## PRESAN domain-containing protein (PF3D7_1478000) in Plasmodium falciparum

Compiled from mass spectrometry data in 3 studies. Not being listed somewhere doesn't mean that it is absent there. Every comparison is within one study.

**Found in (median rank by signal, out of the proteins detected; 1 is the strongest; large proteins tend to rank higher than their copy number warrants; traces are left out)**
- stage V gametocytes  no. 880 of 2300 (1 study)
- gametocytes  no. 1300 of 4300 (1 study)
- cultured cells  no. 1300 of 4100 (1 study)
- asexual blood stage (Plasmodium falciparum with Homo sapiens)  no. 2900 of 5900 (1 study)